== Mus musculus Mbd1, Methyl-CpG-binding domain protein 1 ==

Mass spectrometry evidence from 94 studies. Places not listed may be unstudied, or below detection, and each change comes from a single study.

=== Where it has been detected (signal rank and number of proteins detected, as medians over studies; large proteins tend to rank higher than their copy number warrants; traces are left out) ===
• naive CD8+ T cells: rank 1600 of 4700 (2 studies, 810 to 2300)
• γδT17 cells: rank 1900 of 6100 (1 study)
• B cells: rank 2000 of 6000 (3 studies, 2000 to 2400)
• CD4+ T cells: rank 2400 of 7200 (4 studies, 1600 to 3000)
• marginal zone B cells: rank 2200 of 4900 (1 study)
• splenic marginal zone B cells: rank 2200 of 4900 (1 study)
• induced regulatory T cells: rank 2100 of 3800 (1 study)
• T cells: rank 2700 of 6100 (3 studies, 1800 to 4000)
• colon epithelium (Mus musculus with Citrobacter rodentium): rank 2800 of 6300 (1 study)
• cytotoxic T cells: rank 3000 of 6800 (3 studies, 420 to 4300)
• fetal liver HSPCs: rank 2300 of 3800 (1 study)
• microglia: rank 3100 of 7000 (3 studies, 2400 to 6700)
• activated CD4+ T cells: rank 2600 of 4800 (1 study)
• brain endothelial cells: rank 2100 of 3100 (1 study)
• liver endothelial cells: rank 2500 of 4100 (1 study)
• lymph node T cells: rank 3300 of 7000 (1 study)
• spleen B cells: rank 3100 of 5900 (2 studies, 3000 to 3300)
• activated B cells: rank 3600 of 7800 (2 studies, 3200 to 4000)
• mast cells: rank 3300 of 6600 (1 study)
• bone marrow-derived macrophages: rank 3700 of 8000 (2 studies, 3000 to 4400)
• mIMCD-3 cells: rank 2800 of 4700 (1 study)
• liver sinusoidal endothelial cells: rank 3400 of 6500 (1 study)
• natural killer cells: rank 2900 of 4600 (1 study)
• lineage-negative bone marrow cells: rank 2800 of 4000 (1 study)
• intestinal crypts: rank 2800 of 4100 (1 study)
• preMegE bone marrow progenitors: rank 2800 of 4200 (1 study)
• anterior presomitic mesoderm: rank 3900 of 7800 (1 study)
• round spermatids: rank 3800 of 7000 (1 study)
• thymus: rank 4000 of 7900 (2 studies, 2800 to 5200)
• preCFU-E bone marrow progenitors: rank 3000 of 4400 (1 study)
• peritoneal macrophages: rank 3800 of 6800 (1 study)
• AML cells: rank 3500 of 5600 (1 study)
• immortalized bone marrow-derived macrophages: rank 3500 of 5600 (2 studies, 2900 to 4000)
• somites: rank 4100 of 7800 (1 study)
• colon epithelial cells: rank 3800 of 6800 (1 study)
• blood progenitor cells: rank 4200 of 8300 (1 study)
• Hepa 1-6 cells: rank 4200 of 7800 (1 study)
• CD8+ T cells: rank 4000 of 7100 (7 studies, 2000 to 5400)
• glomerulus: rank 4200 of 7400 (2 studies, 2800 to 5500)
• E0771 cells: rank 3800 of 6000 (1 study)
• bone marrow inflammatory monocytes: rank 4100 of 6700 (1 study)
• J774A.1 cells: rank 3900 of 5900 (1 study)
• hepatocytes: rank 4300 of 7100 (2 studies, 4100 to 4500)
• glomeruli: rank 5000 of 9700 (1 study)
• BV-2 cells: rank 4600 of 8100 (1 study)
• ML-1 cells: rank 4300 of 7000 (1 study)
• RAW264.7 cells: rank 4100 of 6200 (1 study)
• Th2 cells: rank 4500 of 7200 (2 studies, 4100 to 4900)
• intestinal epithelial cells: rank 4600 of 7300 (1 study)
• spleen: rank 4900 of 8200 (4 studies, 1500 to 5500)
• MutuDC cells: rank 4300 of 6400 (1 study)
• hepatoma cells: rank 5100 of 8600 (1 study)
• IMG microglial cells: rank 4800 of 7700 (2 studies, 4600 to 5000)
• splenic red pulp macrophages: rank 4500 of 6400 (1 study)
• cortical neurons: rank 4800 of 7000 (2 studies, 3600 to 5900)
• ovary: rank 5100 of 7900 (1 study)
• posterior presomitic mesoderm: rank 5000 of 7400 (1 study)
• embryonic fibroblasts: rank 5200 of 8000 (2 studies, 5100 to 5400)
• spermatogonia: rank 5000 of 7300 (1 study)
• kidney glomerulus: rank 5600 of 8800 (1 study)
• lung: rank 6000 of 9100 (3 studies, 1300 to 6400)

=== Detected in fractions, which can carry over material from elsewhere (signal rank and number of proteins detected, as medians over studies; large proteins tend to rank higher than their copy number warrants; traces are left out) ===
• embryonic stem cells, chromatin: rank 1800 of 7900 (1 study)

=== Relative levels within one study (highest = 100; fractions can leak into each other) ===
• microglia 100, BV-2 cells 23, cultured microglia 12
• fractions of neural stem cells: nucleus 100, whole 27, cytosol 21

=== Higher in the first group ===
• Compound 27 Elovl1 inhibitor (5 days) vs vehicle, in cytoplasmic fraction of bone marrow cells from INR leukemic mice co-cultured with bone marrow endothelial cells: 1.8× (n=3)
• CYLD-deficient vs wild-type, day 3 of reprogramming, in mouse embryonic fibroblasts and early iPSC colonies during reprogramming with Yamanaka factors: 1.8× (n=3)
• 4 weeks vs 1 week of age, in kidney of C57BL/6J mice: 2.9× (n=10)
• osmotic stress (sucrose 450 mosm/L, 24 h) vs control medium, both Bpgm knockdown, in mouse embryonic fibroblast (MEF) cells: 1.9× (n=5)
• CpG vs mock, in MutuDC dendritic cell line from mouse: 1.7× (n=3)
• cerulein-induced acute pancreatitis vs sham, in pancreas of mice: 1.6× (n=6)
• early pachytene vs zygotene spermatocytes, in sorted male germ cells from mouse testis: 5× (n=3)

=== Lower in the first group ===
• anti-IgM (40 h) vs naive, in B cells purified from lymph nodes of adult C57BL/6 mice: 1.8× (n=3)
• anti-IgM + anti-CD40 (40 h) vs naive, in B cells purified from lymph nodes of adult C57BL/6 mice: 1.8× (n=3)
• CD3/CD28 stimulation for 48 h vs not stimulated, Foxk1 knockout, in CD8+ T cells from wild-type mice: 2.1× (n=4)
• wild-type C. rodentium-attached cells (6 dpi) vs uninfected, in EpCAM+ colonic epithelial cells sorted from distal colon of C57BL/6 mice: 1.4× (n=3)
• CRM12 C. rodentium-attached cells (6 dpi) vs uninfected, in EpCAM+ colonic epithelial cells sorted from distal colon of C57BL/6 mice: 1.4× (n=3)
• differentiated enterocyte-like state (Wnt inhibition with IWP-2) vs crypt-like state (Wnt stimulation with CHIR99021), in mini-gut organoids grown from mouse Lgr5+ intestinal stem cells in Matrigel: quantified only in crypt-like (n=3)
• differentiated (Wnt inhibition, IWP-2) vs crypt-like (Wnt stimulation, CHIR99021), in mini-gut organoids grown in Matrigel from mouse Lgr5+ intestinal stem cells: quantified only in Crypt-like (n=3)
• IFN-γ and LPS (24 h) vs untreated, in mouse RAW264.7 macrophage cell line: 4.5× (n=3, technical repeats)
• cold (5 °C) vs thermoneutral (30 °C), 3 weeks, in subcutaneous white adipose tissue of male C57BL/6J mice: 1.6× (n=5)

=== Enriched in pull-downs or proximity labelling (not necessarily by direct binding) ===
• HA-IKZF1 wild-type pull-down vs control cells pull-down, in anti-HA pull-downs from mouse B3 pre-B cells: quantified only in IKZF1 wild type (n=3)
• MBD1 MBD reader-BASU pull-down vs nuclear BASU alone, in streptavidin pull-downs of nuclear lysates from mouse embryonic stem cells expressing BASU-tagged constructs: quantified only in MBD1 WT reader (n=4)
• flow-sorted mitotic chromosomes vs mitotic lysate pellet, in mitotic lysate pellet of metaphase-arrested mouse E14Tg2a embryonic stem cells: 6.7× (n=3)
• H3K9me3-targeted ProtA-Turbo vs IgG-targeted control, in Suv39h1/2 double knockout cells, in streptavidin pull-downs after antibody-targeted ProtA-Turbo biotinylation in mouse embryonic stem cells: quantified only in KO H3K9me3 (n=3)

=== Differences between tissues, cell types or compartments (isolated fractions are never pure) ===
• nucleus vs whole cell input, in mouse neural stem cells: 3.7× higher (n=4)
• nucleus vs cytosol, in mouse neural stem cells: 4.5× higher (n=4)

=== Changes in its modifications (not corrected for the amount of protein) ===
• S440 phosphorylation (Q9Z2E2): HBSS starvation (1 h) vs fed DMEM, in ULK1-re-expressing cells, in ULK1/ULK2 double knockout mouse embryonic fibroblasts: 2.1× lower (n=5)